## Rattus norvegicus Hist1h2bk, Histone H2B type 1

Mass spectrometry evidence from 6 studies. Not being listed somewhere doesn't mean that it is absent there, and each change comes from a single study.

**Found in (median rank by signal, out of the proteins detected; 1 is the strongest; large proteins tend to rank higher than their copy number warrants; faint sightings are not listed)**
R28 cells | rank 2 of 4200 (1 study)
cultured neuronal cells | rank 360 of 6300 (1 study)
cardiomyocytes | rank 730 of 5500 (1 study)
primary hepatocytes | rank 540 of 2200 (1 study)

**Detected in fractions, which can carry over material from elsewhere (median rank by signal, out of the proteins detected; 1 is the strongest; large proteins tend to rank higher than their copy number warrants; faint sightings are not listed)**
spleen, extracellular matrix extract | rank 12 of 480 (1 study)
cultured neuronal cells, culture medium | rank 100 of 2900 (1 study)

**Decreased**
2 µM tebufenpyrad (24 h) vs DMSO solvent control, in primary rat hepatocytes in culture: 1.7x (n=3)

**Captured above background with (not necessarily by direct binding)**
UV crosslinking vs no UV, after pacSph labelling, in streptavidin pull-downs of pacSph-labelled sphingolipid-protein complexes from Sgpl1-knockout rat Ins1E cells: 2.9x (n=4, technical repeats)